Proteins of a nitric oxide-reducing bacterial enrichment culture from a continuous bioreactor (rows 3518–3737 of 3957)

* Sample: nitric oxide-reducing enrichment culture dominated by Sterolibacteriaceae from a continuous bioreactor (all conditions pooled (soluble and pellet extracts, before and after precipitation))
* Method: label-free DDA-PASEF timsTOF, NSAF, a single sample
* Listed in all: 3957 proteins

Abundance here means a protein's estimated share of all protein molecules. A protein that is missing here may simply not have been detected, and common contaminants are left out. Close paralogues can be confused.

* OEL49_13525 – preprotein translocase subunit SecY [bin7] | 14 ppm
* OEL83_13315 – thioredoxin domain-containing protein [bin3] | 14 ppm
* OHM77_02830 – cation:proton antiporter [bin1] | 14 ppm
* OEL90_02760 – calcium-translocating P-type ATPase, SERCA-type [bin4] | 14 ppm
* OHM77_07965 – YggT family protein [bin1] | 14 ppm
* OEL86_05040 – DNA polymerase III subunit alpha [bin6] | 14 ppm
* OEL86_07795 – rhodanese-like domain-containing protein [bin6] | 14 ppm
* OHM77_11010 – nucleoid occlusion factor SlmA [bin1] | 14 ppm
* OEL86_03245 – peptidylprolyl isomerase [bin6] | 14 ppm
* OEL49_10570 – methionine synthase [bin7] | 14 ppm
* OEL20_15305 – DNA primase [bin2] | 14 ppm
* OEL49_05740 – sensor histidine kinase N-terminal domain-containing protein [bin7] | 13 ppm
* OEL88_09175 – ABC transporter permease [bin5] | 13 ppm
* OEL90_06420 – pyridoxal phosphate-dependent aminotransferase [bin4] | 13 ppm
* OEL83_20670 – anaerobic carbon-monoxide dehydrogenase catalytic subunit [bin3] | 13 ppm
* OEL20_04080 – NapH/MauN family ferredoxin-type protein [bin2] | 13 ppm
* OEL88_13855 – methyl-accepting chemotaxis protein [bin5] | 13 ppm
* OHM77_08650 – 4Fe-4S binding protein [bin1] | 13 ppm
* OEL90_02860 – anaerobic nitric oxide reductase flavorubredoxin [bin4] | 13 ppm
* OEL49_07575 – GspE/PulE family protein [bin7] | 13 ppm
* OEL88_16570 – TatD family hydrolase [bin5] | 13 ppm
* OEL49_00815 – ribosome biogenesis GTPase Der [bin7] | 13 ppm
* OEL20_15350 – glycerol-3-phosphate 1-O-acyltransferase PlsY [bin2] | 13 ppm
* OHM77_13330 – diacylglycerol kinase [bin1] | 13 ppm
* OEL90_02595 – ABC transporter ATP-binding protein/permease [bin4] | 13 ppm
* OEL86_12745 – thioredoxin fold domain-containing protein [bin6] | 13 ppm
* OHM77_07285 – type IV toxin-antitoxin system AbiEi family antitoxin domain-containing protein [bin1] | 13 ppm
* OEL20_01275 – thioredoxin fold domain-containing protein [bin2] | 13 ppm
* OEL90_09170 – dipeptide ABC transporter ATP-binding protein [bin4] | 13 ppm
* OEL83_03410 – methyl-accepting chemotaxis protein [bin3] | 13 ppm
* OEL20_10675 – TRAP transporter substrate-binding protein [bin2] | 13 ppm
* OEL88_02175 – SIS domain-containing protein [bin5] | 13 ppm
* OEL86_05240 – glycerol-3-phosphate 1-O-acyltransferase PlsY [bin6] | 13 ppm
* OEL86_05800 – hypothetical protein [bin6] | 13 ppm
* OEL20_07300 – tetrathionate reductase family octaheme c-type cytochrome [bin2] | 13 ppm
* OEL86_05770 – polysaccharide biosynthesis protein [bin6] | 13 ppm
* OHM77_09490 – 5-formyltetrahydrofolate cyclo-ligase [bin1] | 13 ppm
* OEL83_13875 – 4Fe-4S dicluster domain-containing protein [bin3] | 13 ppm
* OEL90_04905 – ABC transporter substrate-binding protein [bin4] | 13 ppm
* OHM77_07605 – glycerol-3-phosphate 1-O-acyltransferase PlsY [bin1] | 13 ppm
* OEL83_00110 – Asp-tRNA(Asn)/Glu-tRNA(Gln) amidotransferase subunit GatB [bin3] | 13 ppm
* OEL49_06630 – heavy metal translocating P-type ATPase [bin7] | 13 ppm
* OEL49_11470 – folate-binding protein [bin7] | 13 ppm
* OHM77_08625 – energy transducer TonB [bin1] | 13 ppm
* OEL88_10280 – folate-binding protein [bin5] | 13 ppm
* OHM77_10540 – Uncharacterized protein | 13 ppm
* OEL53_00705 – hypothetical protein [bin8] | 13 ppm
* OHM77_09510 – ATP-binding protein [bin1] | 13 ppm
* OEL83_06685 – Rne/Rng family ribonuclease [bin3] | 13 ppm
* OEL20_02240 – anthranilate phosphoribosyltransferase [bin2] | 13 ppm
* OHM77_09860 – Bro-N domain-containing protein [bin1] | 13 ppm
* OEL86_01355 – UDP-3-O-(3-hydroxymyristoyl)glucosamine N-acyltransferase [bin6] | 13 ppm
* OHM77_09040 – energy transducer TonB [bin1] | 13 ppm
* OEL83_03585 – rhodanese-like domain-containing protein [bin3] | 13 ppm
* OEL20_05825 – cobyrinate a,c-diamide synthase [bin2] | 13 ppm
* OEL49_00835 – flavodoxin-dependent (E)-4-hydroxy-3-methylbut-2-enyl-diphosphate synthase [bin7] | 13 ppm
* OHM77_09350 – phosphate regulon sensor histidine kinase PhoR [bin1] | 13 ppm
* OEL49_12325 – lipoprotein-releasing ABC transporter permease subunit [bin7] | 13 ppm
* OEL49_10310 – DNA topoisomerase (ATP-hydrolyzing) subunit B [bin7] | 13 ppm
* OHM77_13145 – COX15/CtaA family protein [bin1] | 13 ppm
* OHM77_03120 – U32 family peptidase [bin1] | 13 ppm
* OEL49_07815 – UDP-N-acetylglucosamine 1-carboxyvinyltransferase [bin7] | 13 ppm
* OHM77_05815 – PIN domain-containing protein [bin1] | 13 ppm
* OHM77_00910 – Uncharacterized protein | 13 ppm
* OEL49_11185 – methylenetetrahydrofolate reductase | 13 ppm
* OEL88_09430 – propionate--CoA ligase [bin5] | 13 ppm
* OEL90_12700 – 50S ribosomal protein L3 [bin4] | 13 ppm
* OEL20_01080 – hypothetical protein [bin2] | 13 ppm
* OEL90_10810 – FAD-dependent oxidoreductase [bin4] | 13 ppm
* OEL49_12505 – anthranilate synthase component I [bin7] | 13 ppm
* OEL53_16270 – DNA polymerase III subunit gamma/tau [bin8] | 12 ppm
* OEL88_11450 – oxidoreductase [bin5] | 12 ppm
* OEL90_02245 – thioesterase [bin4] | 12 ppm
* OEL20_14880 – dTDP-glucose 4,6-dehydratase [bin2] | 12 ppm
* OEL83_04725 – hypothetical protein [bin3] | 12 ppm
* OEL83_20020 – AMIN domain-containing protein [bin3] | 12 ppm
* OEL83_07975 – pirin family protein [bin3] | 12 ppm
* OEL86_03325 – thioredoxin TrxC [bin6] | 12 ppm
* OEL49_11435 – TRAP transporter substrate-binding protein [bin7] | 12 ppm
* OEL86_13915 – molecular chaperone TorD family protein [bin6] | 12 ppm
* OEL83_18290 – FG-GAP-like repeat-containing protein [bin3] | 12 ppm
* OEL83_17370 – pyruvate carboxylase subunit B [bin3] | 12 ppm
* OEL83_01690 – porin family protein [bin3] | 12 ppm
* OEL49_00795 – protease modulator HflC [bin7] | 12 ppm
* OEL49_16040 – bifunctional diaminohydroxyphosphoribosylaminopyrimidine deaminase/5-amino-6-(5-phosphoribosylamino)uracil reductase RibD [bin7] | 12 ppm
* OEL88_15655 – UDP-glucose/GDP-mannose dehydrogenase family protein [bin5] | 12 ppm
* OHM77_01940 – NAD(+)--dinitrogen-reductase ADP-D-ribosyltransferase [bin1] | 12 ppm
* OHM77_05520 – flagellar export protein FliJ [bin1] | 12 ppm
* OEL88_16860 – homoserine O-acetyltransferase [bin5] | 12 ppm
* OEL53_03355 – glutamate synthase large subunit [bin8] | 12 ppm
* OHM77_05095 – energy transducer TonB [bin1] | 12 ppm
* OHM77_01515 – RING-type E3 ubiquitin transferase | 12 ppm
* OEL83_12885 – chemotaxis protein CheX [bin3] | 12 ppm
* OEL49_16105 – TonB-dependent copper receptor [bin7] | 12 ppm
* OEL90_01430 – glutamate formimidoyltransferase [bin4] | 12 ppm
* OEL83_00260 – 3-deoxy-7-phosphoheptulonate synthase class II [bin3] | 12 ppm
* OEL86_00885 – peptide chain release factor 3 [bin6] | 12 ppm
* OEL20_10475 – peptide chain release factor 3 [bin2] | 12 ppm
* OEL90_07770 – ABC transporter substrate-binding protein [bin4] | 12 ppm
* OEL83_12180 – leucine--tRNA ligase [bin3] | 12 ppm
* OEL20_08405 – AAA family ATPase [bin2] | 12 ppm
* OHM77_01225 – SOS response-associated peptidase [bin1] | 11 ppm
* OEL86_01550 – sensor histidine kinase [bin6] | 11 ppm
* OEL83_06650 – hypothetical protein [bin3] | 11 ppm
* OEL88_12280 – chromate resistance protein [bin5] | 11 ppm
* OEL49_07985 – ATP-dependent RNA helicase HrpA [bin7] | 11 ppm
* OEL20_07975 – transcription-repair coupling factor [bin2] | 11 ppm
* OHM77_10830 – o-succinylbenzoate synthase [bin1] | 11 ppm
* OEL86_16835 – polyphosphate kinase 1 [bin6] | 11 ppm
* OEL86_14620 – penicillin-binding protein 1A [bin6] | 11 ppm
* OEL20_14505 – polyphosphate kinase 1 [bin2] | 11 ppm
* OEL83_00315 – BatD family protein [bin3] | 11 ppm
* OEL20_08550 – Do family serine endopeptidase [bin2] | 11 ppm
* OHM77_07005 – ImmA/IrrE family metallo-endopeptidase [bin1] | 11 ppm
* OEL90_00790 – oxaloacetate decarboxylase subunit alpha [bin4] | 11 ppm
* OHM77_01350 – Lipoprotein | 11 ppm
* OEL88_11165 – FAD-binding oxidoreductase [bin5] | 11 ppm
* OEL83_11190 – FKBP-type peptidyl-prolyl cis-trans isomerase [bin3] | 11 ppm
* OEL20_01480 – ATP-dependent RNA helicase HrpA [bin2] | 11 ppm
* OEL83_11560 – isoleucine--tRNA ligase [bin3] | 11 ppm
* OEL83_10550 – translation initiation factor IF-2 [bin3] | 11 ppm
* OEL88_08450 – ATP-dependent RNA helicase HrpA [bin5] | 11 ppm
* OHM77_06545 – LysR family transcriptional regulator [bin1] | 11 ppm
* OEL83_10515 – threonine synthase [bin3] | 11 ppm
* OEL86_18480 – ornithine cyclodeaminase family protein [bin6] | 11 ppm
* OEL90_06710 – dihydroxy-acid dehydratase [bin4] | 11 ppm
* OEL20_13925 – nitrogen regulation protein NR(I) [bin2] | 11 ppm
* OHM77_09065 – ABC transporter permease [bin1] | 11 ppm
* OEL20_07765 – efflux RND transporter permease subunit [bin2] | 11 ppm
* OEL88_02950 – signal recognition particle-docking protein FtsY [bin5] | 11 ppm
* OHM77_06835 – type II secretion system F family protein [bin1] | 11 ppm
* OEL53_11900 – hypothetical protein [bin8] | 11 ppm
* OEL86_06215 – Hpt domain-containing protein [bin6] | 11 ppm
* OEL88_02805 – RNA polymerase factor sigma-54 [bin5] | 11 ppm
* OEL86_16495 – hypothetical protein [bin6] | 11 ppm
* OEL83_06265 – glutamine synthetase III [bin3] | 11 ppm
* OEL88_01105 – quinone oxidoreductase [bin5] | 11 ppm
* OEL88_15725 – bifunctional (p)ppGpp synthetase/guanosine-3',5'-bis(diphosphate) 3'-pyrophosphohydrolase [bin5] | 11 ppm
* OEL83_02145 – methionine--tRNA ligase [bin3] | 11 ppm
* OEL83_00995 – nitronate monooxygenase [bin3] | 11 ppm
* OEL20_13280 – acetoacetyl-CoA reductase [bin2] | 11 ppm
* OHM77_12765 – N-acetylmuramoyl-L-alanine amidase [bin1] | 11 ppm
* OEL88_09780 – sensor histidine kinase [bin5] | 11 ppm
* OEL83_15485 – hypothetical protein [bin3] | 11 ppm
* OHM77_00190 – class III cytochrome C family protein [bin1] | 11 ppm
* OHM77_06295 – molybdate ABC transporter substrate-binding protein [bin1] | 11 ppm
* OHM77_06870 – HAMP domain-containing histidine kinase [bin1] | 11 ppm
* OEL83_18780 – acetyl-CoA C-acyltransferase [bin3] | 11 ppm
* OEL88_13210 – tol-pal system protein YbgF [bin5] | 11 ppm
* OEL20_01890 – hydrogenase 4 subunit B [bin2] | 10 ppm
* OEL86_09555 – hydrogenase 4 subunit B [bin6] | 10 ppm
* OEL20_01470 – glutamine--tRNA ligase/YqeY domain fusion protein [bin2] | 10 ppm
* OHM77_11235 – ATP-dependent DNA helicase RecG [bin1] | 10 ppm
* OEL83_10825 – fumarate hydratase [bin3] | 10 ppm
* OEL86_17365 – EAL domain-containing protein [bin6] | 10 ppm
* OHM77_08645 – double-cubane-cluster-containing anaerobic reductase [bin1] | 10 ppm
* OEL83_14805 – efflux RND transporter periplasmic adaptor subunit [bin3] | 10 ppm
* OEL90_05950 – 3-deoxy-7-phosphoheptulonate synthase [bin4] | 10 ppm
* OHM77_10085 – Uncharacterized protein | 10 ppm
* OEL86_15835 – TRAP transporter substrate-binding protein [bin6] | 10 ppm
* OEL83_01500 – YeiH family protein [bin3] | 10 ppm
* OEL83_02295 – glutamate-1-semialdehyde 2,1-aminomutase [bin3] | 10 ppm
* OEL86_11885 – efflux RND transporter permease subunit [bin6] | 10 ppm
* OEL83_17715 – phenylacetate--CoA ligase [bin3] | 10 ppm
* OEL83_01315 – Ion-translocating oxidoreductase complex subunit B [under95] | 10 ppm
* OEL90_00090 – polyribonucleotide nucleotidyltransferase [bin4] | 10 ppm
* OEL83_06645 – hypothetical protein [bin3] | 10 ppm
* OHM77_06910 – inorganic phosphate transporter [bin1] | 10 ppm
* OEL90_13675 – aminotransferase class I/II-fold pyridoxal phosphate-dependent enzyme [bin4] | 10 ppm
* OHM77_04900 – Glycosyltransferase RgtA/B/C/D-like domain-containing protein | 10 ppm
* OEL53_02755 – ABC transporter permease [bin8] | 10 ppm
* OEL20_13770 – YdbL family protein [bin2] | 10 ppm
* OEL49_07570 – GAF domain-containing protein [bin7] | 9.9 ppm
* OEL88_09710 – L-aspartate oxidase [bin5] | 9.9 ppm
* OEL49_03445 – phosphoenolpyruvate carboxykinase (GTP) [bin7] | 9.9 ppm
* OEL83_16760 – branched-chain amino acid aminotransferase [bin3] | 9.9 ppm
* OEL86_06715 – YdbL family protein [bin6] | 9.9 ppm
* OEL88_10740 – pyruvate carboxylase [bin5] | 9.9 ppm
* OEL88_06600 – malate synthase A [bin5] | 9.9 ppm
* OEL83_16110 – HPP family protein [bin3] | 9.9 ppm
* OEL90_06320 – 4Fe-4S dicluster domain-containing protein [bin4] | 9.9 ppm
* OEL88_02415 – methylcrotonoyl-CoA carboxylase [bin5] | 9.8 ppm
* OEL49_06845 – hypothetical protein [bin7] | 9.8 ppm
* OEL83_03605 – hydroxyethylthiazole kinase [bin3] | 9.8 ppm
* OEL88_03015 – nitric oxide reductase [bin5] | 9.8 ppm
* OEL88_14055 – hypothetical protein [bin5] | 9.8 ppm
* OHM77_06955 – sensor histidine kinase [bin1] | 9.7 ppm
* OEL83_19920 – adenosylcobalamin-dependent ribonucleoside-diphosphate reductase [bin3] | 9.7 ppm
* OEL83_10750 – DOMON domain-containing protein [bin3] | 9.7 ppm
* OEL86_00025 – histidinol-phosphate transaminase [bin6] | 9.7 ppm
* OEL83_17910 – cache and HAMP domain-containing protein [bin3] | 9.7 ppm
* OEL83_13295 – AMP-binding protein [bin3] | 9.6 ppm
* OEL83_06020 – catalase/peroxidase HPI [bin3] | 9.6 ppm
* OEL49_12345 – peptide chain release factor 2 [bin7] | 9.6 ppm
* OEL83_07400 – CTP synthase [bin3] | 9.5 ppm
* OEL83_09570 – nitroreductase family protein [bin3] | 9.5 ppm
* OEL49_05290 – EAL domain-containing protein [bin7] | 9.4 ppm
* OHM77_08525 – 4-(cytidine 5'-diphospho)-2-C-methyl-D-erythritol kinase [bin1] | 9.4 ppm
* OEL83_05550 – DsbA family oxidoreductase [bin3] | 9.4 ppm
* OHM77_10340 – DNA ligase [bin1] | 9.3 ppm
* OHM77_08860 – FtsX-like permease family protein [bin1] | 9.3 ppm
* OEL88_16680 – transcription-repair coupling factor [bin5] | 9.3 ppm
* OEL49_05165 – radical SAM protein [bin7] | 9.3 ppm
* OHM77_09735 – SAM-dependent methyltransferase [bin1] | 9.2 ppm
* OHM77_08960 – hydrogenase formation protein HypD [bin1] | 9.2 ppm
* OEL88_05780 – glutamine-hydrolyzing carbamoyl-phosphate synthase small subunit [bin5] | 9.2 ppm
* OEL83_15130 – hypothetical protein [bin3] | 9.2 ppm
* OEL49_01560 – SRPBCC family protein [bin7] | 9.1 ppm
* OEL20_01060 – RNA polymerase factor sigma-54 [bin2] | 9.1 ppm
* OHM77_12255 – ATP-binding protein [bin1] | 9.1 ppm
* OEL83_01295 – methylenetetrahydrofolate reductase [bin3] | 9 ppm
* OEL83_16740 – thiamine pyrophosphate-dependent enzyme [bin3] | 8.9 ppm
* OEL83_06230 – efflux RND transporter periplasmic adaptor subunit [bin3] | 8.9 ppm
* OEL83_12705 – phosphoribosylamine--glycine ligase [bin3] | 8.9 ppm
* OHM77_11385 – tyrosine recombinase XerC [bin1] | 8.9 ppm
* OEL86_12535 – glutamine--tRNA ligase/YqeY domain fusion protein [bin6] | 8.8 ppm
* OEL49_16930 – HDOD domain-containing protein [bin7] | 8.8 ppm
* OEL88_09150 – protein kinase [bin5] | 8.8 ppm
* OEL90_08695 – CAP-associated domain-containing protein [bin4] | 8.8 ppm
* OEL83_04975 – tyrosine-type recombinase/integrase [bin3] | 8.8 ppm